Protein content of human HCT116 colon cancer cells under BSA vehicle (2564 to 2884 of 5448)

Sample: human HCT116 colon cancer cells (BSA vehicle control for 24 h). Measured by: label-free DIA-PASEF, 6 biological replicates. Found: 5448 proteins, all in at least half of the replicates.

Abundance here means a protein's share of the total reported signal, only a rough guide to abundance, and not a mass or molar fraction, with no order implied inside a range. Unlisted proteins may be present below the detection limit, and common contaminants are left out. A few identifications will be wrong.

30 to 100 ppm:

| gene | accession | description |
| --- | --- | --- |
| ABI2 | Q9NYB9 | Abl interactor 2 |
| ABR | Q12979 | Active breakpoint cluster region-related protein |
| ABRAXAS2 | Q15018 | BRISC complex subunit Abraxas 2 |
| ACADS | P16219 | Short-chain specific acyl-CoA dehydrogenase, mitochondrial |
| ADAM10 | O14672 | Disintegrin and metalloproteinase domain-containing protein 10 |
| ADAM9 | Q13443 | Disintegrin and metalloproteinase domain-containing protein 9 |
| ADNP | Q9H2P0 | Activity-dependent neuroprotector homeobox protein |
| AGPAT2 | O15120 | 1-acyl-sn-glycerol-3-phosphate acyltransferase beta |
| AHCTF1 | Q8WYP5 | Protein ELYS |
| AHCYL1 | O43865 | S-adenosylhomocysteine hydrolase-like protein 1 |
| AIMP2 | Q13155 | Aminoacyl tRNA synthase complex-interacting multifunctional protein 2 |
| ALDH6A1 | Q02252 | Methylmalonate-semialdehyde/malonate-semialdehyde dehydrogenase [acylating], mitochondrial |
| ALDOC | P09972 | Fructose-bisphosphate aldolase C |
| ANKMY2 | Q8IV38 | Ankyrin repeat and MYND domain-containing protein 2 |
| AP1M1 | Q9BXS5 | AP-1 complex subunit mu-1 |
| AP2A2 | O94973 | AP-2 complex subunit alpha-2 |
| APOBEC3F | Q8IUX4 | DNA dC->dU-editing enzyme APOBEC-3F |
| APPL1 | Q9UKG1 | DCC-interacting protein 13-alpha |
| ARFGEF2 | Q9Y6D5 | Brefeldin A-inhibited guanine nucleotide-exchange protein 2 |
| ARHGAP12 | Q8IWW6 | Rho GTPase-activating protein 12 |
| ARIH1 | Q9Y4X5 | E3 ubiquitin-protein ligase ARIH1 |
| ARL2BP | Q9Y2Y0 | ADP-ribosylation factor-like protein 2-binding protein |
| ARMCX3 | Q9UH62 | Armadillo repeat-containing X-linked protein 3 |
| ASAH1 | Q13510 | Acid ceramidase |
| ATP2C1 | P98194 | Calcium-transporting ATPase type 2C member 1 |
| ATP6AP1 | Q15904 | V-type proton ATPase subunit S1 |
| ATP6V0A1 | Q93050 | V-type proton ATPase 116 kDa subunit a 1 |
| BAG3 | O95817 | BAG family molecular chaperone regulator 3 |
| BAIAP2L1 | Q9UHR4 | BAR/IMD domain-containing adapter protein 2-like 1 |
| BCAT2 | O15382 | Branched-chain-amino-acid aminotransferase, mitochondrial |
| BCL2L1 | Q07817 | Bcl-2-like protein 1 |
| BET1L | Q9NYM9 | BET1-like protein |
| BNIP1 | Q12981 | Vesicle transport protein SEC20 |
| BRCC3 | P46736 | Lys-63-specific deubiquitinase BRCC36 |
| BTAF1 | O14981 | TATA-binding protein-associated factor 172 |
| C8orf33 | Q9H7E9 | UPF0488 protein C8orf33 |
| CARS2 | Q9HA77 | Probable cysteine--tRNA ligase, mitochondrial |
| CASP3 | P42574 | Caspase-3 |
| CCDC43 | Q96MW1 | Coiled-coil domain-containing protein 43 |
| CDC16 | Q13042 | Cell division cycle protein 16 homolog |
| CDC42BPB | Q9Y5S2 | Serine/threonine-protein kinase MRCK beta |
| CDIPT | O14735 | CDP-diacylglycerol--inositol 3-phosphatidyltransferase |
| CDK12 | Q9NYV4 | Cyclin-dependent kinase 12 |
| CDK4 | P11802 | Cyclin-dependent kinase 4 |
| CEBPZ | Q03701 | CCAAT/enhancer-binding protein zeta |
| CFL2 | Q9Y281 | Cofilin-2 |
| CHAF1B | Q13112 | Chromatin assembly factor 1 subunit B |
| CHD1 | O14646 | Chromodomain-helicase-DNA-binding protein 1 |
| CHEK1 | O14757 | Serine/threonine-protein kinase Chk1 |
| CHMP2B | Q9UQN3 | Charged multivesicular body protein 2b |
| CHMP7 | Q8WUX9 | Charged multivesicular body protein 7 |
| CLPB | Q9H078 | Mitochondrial disaggregase |
| CLTB | P09497 | Clathrin light chain B |
| CMSS1 | Q9BQ75 | Protein CMSS1 |
| COASY | Q13057 | Bifunctional coenzyme A synthase |
| COG4 | Q9H9E3 | Conserved oligomeric Golgi complex subunit 4 |
| COMMD2 | Q86X83 | COMM domain-containing protein 2 |
| CORO7 | P57737 | Coronin-7 |
| CPSF2 | Q9P2I0 | Cleavage and polyadenylation specificity factor subunit 2 |
| CREB1 | P16220 | Cyclic AMP-responsive element-binding protein 1 |
| CRYZL1 | O95825 | Quinone oxidoreductase-like protein 1 |
| CSNK1E | P49674 | Casein kinase I isoform epsilon |
| CSTF2 | P33240 | Cleavage stimulation factor subunit 2 |
| CTDNEP1 | O95476 | CTD nuclear envelope phosphatase 1 |
| CTH | P32929 | Cystathionine gamma-lyase |
| CTR9 | Q6PD62 | RNA polymerase-associated protein CTR9 homolog |
| CTSA | P10619 | Lysosomal protective protein |
| CTSC | P53634 | Dipeptidyl peptidase 1 |
| CWC22 | Q9HCG8 | Pre-mRNA-splicing factor CWC22 homolog |
| CYB5R1 | Q9UHQ9 | NADH-cytochrome b5 reductase 1 |
| DBR1 | Q9UK59 | Lariat debranching enzyme |
| DCAF7 | P61962 | DDB1- and CUL4-associated factor 7 |
| DCPS | Q96C86 | m7GpppX diphosphatase |
| DCTN3 | O75935 | Dynactin subunit 3 |
| DCTN4 | Q9UJW0 | Dynactin subunit 4 |
| DDX10 | Q13206 | Probable ATP-dependent RNA helicase DDX10 |
| DDX31 | Q9H8H2 | ATP-dependent DNA helicase DDX31 |
| DERA | Q9Y315 | Deoxyribose-phosphate aldolase |
| DHPS | P49366 | Deoxyhypusine synthase |
| DHX29 | Q7Z478 | ATP-dependent RNA helicase DHX29 |
| DHX33 | Q9H6R0 | ATP-dependent RNA helicase DHX33 |
| DNMBP | Q6XZF7 | Dynamin-binding protein |
| DOCK7 | Q96N67 | Dedicator of cytokinesis protein 7 |
| DSCC1 | Q9BVC3 | Sister chromatid cohesion protein DCC1 |
| DUSP23 | Q9BVJ7 | Dual specificity protein phosphatase 23 |
| EARS2 | Q5JPH6 | Nondiscriminating glutamyl-tRNA synthetase EARS2, mitochondrial |
| ECT2 | Q9H8V3 | Protein ECT2 |
| EIF2B2 | P49770 | Translation initiation factor eIF2B subunit beta |
| EIF2B4 | Q9UI10 | Translation initiation factor eIF2B subunit delta |
| ELP1 | O95163 | Elongator complex protein 1 |
| ELP6 | Q0PNE2 | Elongator complex protein 6 |
| EMC2 | Q15006 | ER membrane protein complex subunit 2 |
| ENAH | Q8N8S7 | Protein enabled homolog |
| EPHX2 | P34913 | Bifunctional epoxide hydrolase 2 |
| ERC1 | Q8IUD2 | ELKS/Rab6-interacting/CAST family member 1 |
| ERGIC2 | Q96RQ1 | Endoplasmic reticulum-Golgi intermediate compartment protein 2 |
| ESF1 | Q9H501 | ESF1 homolog |
| EXOSC4 | Q9NPD3 | Exosome complex component RRP41 |
| EXTL2 | Q9UBQ6 | Exostosin-like 2 |
| FAM50A | Q14320 | Protein FAM50A |
| FAM98A | Q8NCA5 | Protein FAM98A |
| FANCD2 | Q9BXW9 | Fanconi anemia group D2 protein |
| FBXL6 | Q8N531 | F-box/LRR-repeat protein 6 |
| FERMT1 | Q9BQL6 | Fermitin family homolog 1 |
| FRG1 | Q14331 | Protein FRG1 |
| FTO | Q9C0B1 | Alpha-ketoglutarate-dependent dioxygenase FTO |
| GABPA | Q06546 | GA-binding protein alpha chain |
| GADD45GIP1 | Q8TAE8 | Large ribosomal subunit protein mL64 |
| GALM | Q96C23 | Galactose mutarotase |
| GATAD2A | Q86YP4 | Transcriptional repressor p66-alpha |
| GATB | O75879 | Glutamyl-tRNA(Gln) amidotransferase subunit B, mitochondrial |
| GDF15 | Q99988 | Growth/differentiation factor 15 |
| GFM2 | Q969S9 | Ribosome-releasing factor 2, mitochondrial |
| GGA2 | Q9UJY4 | ADP-ribosylation factor-binding protein GGA2 |
| GGA3 | Q9NZ52 | ADP-ribosylation factor-binding protein GGA3 |
| GINS3 | Q9BRX5 | DNA replication complex GINS protein PSF3 |
| GMPR2 | Q9P2T1 | GMP reductase 2 |
| GNG10/DNAJC25 | P50151 | Guanine nucleotide-binding protein G(I)/G(S)/G(O) subunit gamma-10 |
| GNPAT | O15228 | Dihydroxyacetone phosphate acyltransferase |
| GPT2 | Q8TD30 | Alanine aminotransferase 2 |
| GSK3A | P49840 | Glycogen synthase kinase-3 alpha |
| GTF3C2 | Q8WUA4 | General transcription factor 3C polypeptide 2 |
| HARS2 | P49590 | Histidine--tRNA ligase, mitochondrial |
| HAUS8 | Q9BT25 | HAUS augmin-like complex subunit 8 |
| HCCS | P53701 | Holocytochrome c-type synthase |
| HDHD3 | Q9BSH5 | Haloacid dehalogenase-like hydrolase domain-containing protein 3 |
| HERC2 | O95714 | E3 ubiquitin-protein ligase HERC2 |
| HPF1 | Q9NWY4 | Histone PARylation factor 1 |
| HSDL1 | Q3SXM5 | Inactive hydroxysteroid dehydrogenase-like protein 1 |
| HSPA13 | P48723 | Heat shock 70 kDa protein 13 |
| IDH3G | P51553 | Isocitrate dehydrogenase [NAD] subunit gamma, mitochondrial |
| IDI1 | Q13907 | Isopentenyl-diphosphate Delta-isomerase 1 |
| INTS13 | Q9NVM9 | Integrator complex subunit 13 |
| INTS9 | Q9NV88 | Integrator complex subunit 9 |
| IPO8 | O15397 | Importin-8 |
| ISG15 | P05161 | Ubiquitin-like protein ISG15 |
| ITGAV | P06756 | Integrin alpha-V |
| ITPK1 | Q13572 | Inositol-tetrakisphosphate 1-kinase |
| ITPR3 | Q14573 | Inositol 1,4,5-trisphosphate-gated calcium channel ITPR3 |
| IWS1 | Q96ST2 | Protein IWS1 homolog |
| JUNB | P17275 | Transcription factor JunB |
| JUND | P17535 | Transcription factor JunD |
| KDM1A | O60341 | Lysine-specific histone demethylase 1A |
| KPNA4 | O00629 | Importin subunit alpha-3 |
| LEO1 | Q8WVC0 | RNA polymerase-associated protein LEO1 |
| LGALS8 | O00214 | Galectin-8 |
| LIN7C | Q9NUP9 | Protein lin-7 homolog C |
| LRPAP1 | P30533 | Alpha-2-macroglobulin receptor-associated protein |
| LSM8 | O95777 | U6 snRNA-associated Sm-like protein LSm8 |
| LZIC | Q8WZA0 | Protein LZIC |
| MAOB | P27338 | Amine oxidase [flavin-containing] B |
| MAP1LC3B2/MAP1LC3B | A6NCE7 | Microtubule-associated protein 1 light chain 3 beta 2 |
| MAP4K4 | O95819 | Mitogen-activated protein kinase kinase kinase kinase 4 |
| MARK2 | Q7KZI7 | Serine/threonine-protein kinase MARK2 |
| MARS2 | Q96GW9 | Methionine--tRNA ligase, mitochondrial |
| MED18 | Q9BUE0 | Mediator of RNA polymerase II transcription subunit 18 |
| MED23 | Q9ULK4 | Mediator of RNA polymerase II transcription subunit 23 |
| MFAP1 | P55081 | Microfibrillar-associated protein 1 |
| MGME1 | Q9BQP7 | Mitochondrial genome maintenance exonuclease 1 |
| MGST3 | O14880 | Glutathione S-transferase 3, mitochondrial |
| MICOS13 | Q5XKP0 | MICOS complex subunit MIC13 |
| MID1 | O15344 | E3 ubiquitin-protein ligase Midline-1 |
| MMUT | P22033 | Methylmalonyl-CoA mutase, mitochondrial |
| MRPL14 | Q6P1L8 | Large ribosomal subunit protein uL14m |
| MRPL46 | Q9H2W6 | Large ribosomal subunit protein mL46 |
| MRPL57 | Q9BQC6 | Large ribosomal subunit protein mL63 |
| MRPS10 | P82664 | Small ribosomal subunit protein uS10m |
| MRPS31 | Q92665 | Small ribosomal subunit protein mS31 |
| MT-ND1 | P03886 | NADH-ubiquinone oxidoreductase chain 1 |
| MYO9B | Q13459 | Unconventional myosin-IXb |
| NACC1 | Q96RE7 | Nucleus accumbens-associated protein 1 |
| NAPA | P54920 | Alpha-soluble NSF attachment protein |
| NARS2 | Q96I59 | Asparaginyl-tRNA synthetase |
| NCK1 | P16333 | SH2/SH3 adapter protein NCK1 |
| NDUFA5 | Q16718 | NADH dehydrogenase [ubiquinone] 1 alpha subcomplex subunit 5 |
| NDUFAB1 | O14561 | Acyl carrier protein, mitochondrial |
| NDUFAF3 | Q9BU61 | NADH dehydrogenase [ubiquinone] 1 alpha subcomplex assembly factor 3 |
| NDUFS4 | O43181 | NADH dehydrogenase [ubiquinone] iron-sulfur protein 4, mitochondrial |
| NDUFS5 | O43920 | NADH dehydrogenase [ubiquinone] iron-sulfur protein 5 |
| NEDD4L | Q96PU5 | E3 ubiquitin-protein ligase NEDD4-like |
| NEK9 | Q8TD19 | Serine/threonine-protein kinase Nek9 |
| NELFE | P18615 | Negative elongation factor E |
| NFU1 | Q9UMS0 | NFU1 iron-sulfur cluster scaffold homolog, mitochondrial |
| NIT1 | Q86X76 | Deaminated glutathione amidase |
| NKRF | O15226 | NF-kappa-B-repressing factor |
| NOA1 | Q8NC60 | Nitric oxide-associated protein 1 |
| NSDHL | Q15738 | Sterol-4-alpha-carboxylate 3-dehydrogenase, decarboxylating |
| NT5C3A | Q9H0P0 | Cytosolic 5'-nucleotidase 3A |
| NT5DC2 | Q9H857 | 5'-nucleotidase domain-containing protein 2 |
| NUCB1 | Q02818 | Nucleobindin-1 |
| NUDT3 | O95989 | Diphosphoinositol polyphosphate phosphohydrolase 1 |
| NUDT4 | Q9NZJ9 | Diphosphoinositol polyphosphate phosphohydrolase 2 |
| NUP35 | Q8NFH5 | Nucleoporin NUP35 |
| NUP58 | Q9BVL2 | Nucleoporin p58/p45 |
| ORC6 | Q9Y5N6 | Origin recognition complex subunit 6 |
| OS9 | Q13438 | Protein OS-9 |
| OSBPL3 | Q9H4L5 | Oxysterol-binding protein-related protein 3 |
| P4HA1 | P13674 | Prolyl 4-hydroxylase subunit alpha-1 |
| PALD1 | Q9ULE6 | Paladin |
| PARD3 | Q8TEW0 | Partitioning defective 3 homolog |
| PARP4 | Q9UKK3 | Protein mono-ADP-ribosyltransferase PARP4 |
| PC | P11498 | Pyruvate carboxylase, mitochondrial |
| PCYOX1 | Q9UHG3 | Prenylcysteine oxidase 1 |
| PCYT1A | P49585 | Choline-phosphate cytidylyltransferase A |
| PDCL3 | Q9H2J4 | Phosducin-like protein 3 |
| PIGK | Q92643 | GPI-anchor transamidase |
| PIN4 | Q9Y237 | Peptidyl-prolyl cis-trans isomerase NIMA-interacting 4 |
| PIP4K2A | P48426 | Phosphatidylinositol 5-phosphate 4-kinase type-2 alpha |
| PKN1 | Q16512 | Serine/threonine-protein kinase N1 |
| PLAA | Q9Y263 | Phospholipase A-2-activating protein |
| PLCD3 | Q8N3E9 | 1-phosphatidylinositol 4,5-bisphosphate phosphodiesterase delta-3 |
| PLPBP | O94903 | Pyridoxal phosphate homeostasis protein |
| PNPO | Q9NVS9 | Pyridoxine-5'-phosphate oxidase |
| POFUT1 | Q9H488 | GDP-fucose protein O-fucosyltransferase 1 |
| POGLUT1 | Q8NBL1 | Protein O-glucosyltransferase 1 |
| POLR2F | P61218 | DNA-directed RNA polymerases I, II, and III subunit RPABC2 |
| POLR3B | Q9NW08 | DNA-directed RNA polymerase III subunit RPC2 |
| POLR3C | Q9BUI4 | DNA-directed RNA polymerase III subunit RPC3 |
| POLR3F | Q9H1D9 | DNA-directed RNA polymerase III subunit RPC6 |
| PON2 | Q15165 | Serum paraoxonase/arylesterase 2 |
| PPP1R9B | Q96SB3 | Neurabin-2 |
| PPP2R1B | P30154 | Serine/threonine-protein phosphatase 2A 65 kDa regulatory subunit A beta isoform |
| PRCP | P42785 | Lysosomal Pro-X carboxypeptidase |
| PRPF38B | Q5VTL8 | Pre-mRNA-splicing factor 38B |
| PTPN23 | Q9H3S7 | Tyrosine-protein phosphatase non-receptor type 23 |
| PWP1 | Q13610 | Periodic tryptophan protein 1 homolog |
| PYM1 | Q9BRP8 | Partner of Y14 and mago |
| RAB3GAP2 | Q9H2M9 | Rab3 GTPase-activating protein non-catalytic subunit |
| RAB4A | P20338 | Ras-related protein Rab-4A |
| RACGAP1 | Q9H0H5 | Rac GTPase-activating protein 1 |
| RAD50 | Q92878 | DNA repair protein RAD50 |
| RANBP9 | Q96S59 | Ran-binding protein 9 |
| RAP2C | Q9Y3L5 | Ras-related protein Rap-2c |
| RARS2 | Q5T160 | Probable arginine--tRNA ligase, mitochondrial |
| RAVER1 | Q8IY67 | Ribonucleoprotein PTB-binding 1 |
| RBM12B | Q8IXT5 | RNA-binding protein 12B |
| RBM34 | P42696 | RNA-binding protein 34 |
| RDH11 | Q8TC12 | Retinol dehydrogenase 11 |
| RHOG | P84095 | Rho-related GTP-binding protein RhoG |
| RNF40 | O75150 | E3 ubiquitin-protein ligase BRE1B |
| RPS6KA4 | O75676 | Ribosomal protein S6 kinase alpha-4 |
| RPS6KB1 | P23443 | Ribosomal protein S6 kinase beta-1 |
| RWDD1 | Q9H446 | RWD domain-containing protein 1 |
| SAMHD1 | Q9Y3Z3 | Deoxynucleoside triphosphate triphosphohydrolase SAMHD1 |
| SARS2 | Q9NP81 | Serine--tRNA ligase, mitochondrial |
| SCARB2 | Q14108 | Lysosome membrane protein 2 |
| SCO1 | O75880 | Protein SCO1 homolog, mitochondrial |
| SDCBP | O00560 | Syntenin-1 |
| SDF4 | Q9BRK5 | 45 kDa calcium-binding protein |
| SEPHS1 | P49903 | Selenide, water dikinase 1 |
| SETD3 | Q86TU7 | Actin-histidine N-methyltransferase |
| SF3B5 | Q9BWJ5 | Splicing factor 3B subunit 5 |
| SH3PXD2B | A1X283 | SH3 and PX domain-containing protein 2B |
| SHMT1 | P34896 | Serine hydroxymethyltransferase, cytosolic |
| SHPK | Q9UHJ6 | Sedoheptulokinase |
| SIGMAR1 | Q99720 | Sigma non-opioid intracellular receptor 1 |
| SIPA1 | Q96FS4 | Signal-induced proliferation-associated protein 1 |
| SLC27A2 | O14975 | Long-chain fatty acid transport protein 2 |
| SLC27A4 | Q6P1M0 | Long-chain fatty acid transport protein 4 |
| SLC35A4 | L0R6Q1 | SLC35A4 upstream open reading frame protein |
| SLC35C1 | Q96A29 | GDP-fucose transporter 1 |
| SLC35E1 | Q96K37 | Solute carrier family 35 member E1 |
| SLC35F2 | Q8IXU6 | Solute carrier family 35 member F2 |
| SLC4A1AP | Q9BWU0 | Kanadaptin |
| SMAD2 | Q15796 | Mothers against decapentaplegic homolog 2 |
| SMARCA1 | P28370 | SWI/SNF-related matrix-associated actin-dependent regulator of chromatin subfamily A member 1 |
| SNRPGP15/SNRPG | A8MWD9 | Putative small nuclear ribonucleoprotein G-like protein 15 |
| SNX27 | Q96L92 | Sorting nexin-27 |
| SOAT1 | P35610 | Sterol O-acyltransferase 1 |
| SORL1 | Q92673 | Sortilin-related receptor |
| SPAG7 | O75391 | Sperm-associated antigen 7 |
| SPATS2L | Q9NUQ6 | SPATS2-like protein |
| SPC25 | Q9HBM1 | Kinetochore protein Spc25 |
| STOM | P27105 | Stomatin |
| STRN3 | Q13033 | Striatin-3 |
| STRN4 | Q9NRL3 | Striatin-4 |
| STX12 | Q86Y82 | Syntaxin-12 |
| SUPV3L1 | Q8IYB8 | ATP-dependent RNA helicase SUPV3L1, mitochondrial |
| SYNJ2BP | P57105 | Synaptojanin-2-binding protein |
| TAB1 | Q15750 | TGF-beta-activated kinase 1 and MAP3K7-binding protein 1 |
| TATDN1 | Q6P1N9 | Deoxyribonuclease TATDN1 |
| TBC1D24 | Q9ULP9 | TBC1 domain family member 24 |
| TBC1D9B | Q66K14 | TBC1 domain family member 9B |
| TBPL1 | P62380 | TATA box-binding protein-like 1 |
| TEAD1 | P28347 | Transcriptional enhancer factor TEF-1 |
| TELO2 | Q9Y4R8 | Telomere length regulation protein TEL2 homolog |
| TFCP2 | Q12800 | Alpha-globin transcription factor CP2 |
| THOC6 | Q86W42 | THO complex subunit 6 |
| TIMM13 | Q9Y5L4 | Mitochondrial import inner membrane translocase subunit Tim13 |
| TMEM161A | Q9NX61 | Transmembrane protein 161A |
| TOM1 | O60784 | Target of Myb1 membrane trafficking protein |
| TP53BP1 | Q12888 | TP53-binding protein 1 |
| TPRKB | Q9Y3C4 | EKC/KEOPS complex subunit TPRKB |
| TRIM47 | Q96LD4 | E3 ubiquitin-protein ligase TRIM47 |
| TST | Q16762 | Thiosulfate sulfurtransferase |
| TTC27 | Q6P3X3 | Tetratricopeptide repeat protein 27 |
| TTI2 | Q6NXR4 | TELO2-interacting protein 2 |
| TUBGCP3 | Q96CW5 | Gamma-tubulin complex component 3 |
| UBA5 | Q9GZZ9 | Ubiquitin-like modifier-activating enzyme 5 |
| UBAP2 | Q5T6F2 | Ubiquitin-associated protein 2 |
| UBE3A | Q05086 | Ubiquitin-protein ligase E3A |
| UBE4B | O95155 | Ubiquitin conjugation factor E4 B |
| UBXN7 | O94888 | UBX domain-containing protein 7 |
| UNG | P13051 | Uracil-DNA glycosylase |
| UPF2 | Q9HAU5 | Regulator of nonsense transcripts 2 |
| USP9X | Q93008 | Ubiquitin carboxyl-terminal hydrolase 9X |
| UTP6 | Q9NYH9 | U3 small nucleolar RNA-associated protein 6 homolog |
| UTRN | P46939 | Utrophin |
| VAMP8 | Q9BV40 | Vesicle-associated membrane protein 8 |
| VARS2 | Q5ST30 | Valine--tRNA ligase, mitochondrial |
| VPS52 | Q8N1B4 | Vacuolar protein sorting-associated protein 52 homolog |
| WASHC2A | Q641Q2 | WASH complex subunit 2A |
| WDR6 | Q9NNW5 | tRNA (34-2'-O)-methyltransferase regulator WDR6 |
| WFS1 | O76024 | Wolframin |
| WTAP | Q15007 | Pre-mRNA-splicing regulator WTAP |
| XRCC1 | P18887 | DNA repair protein XRCC1 |
| YIPF4 | Q9BSR8 | Protein YIPF4 |
| YLPM1 | P49750 | YLP motif-containing protein 1 |
| YRDC | Q86U90 | Threonylcarbamoyl-AMP synthase |
| ZNF326 | Q5BKZ1 | DBIRD complex subunit ZNF326 |
| ZNG1F/ZNG1C/ZNG1E | Q4V339 | Zinc-regulated GTPase metalloprotein activator 1F |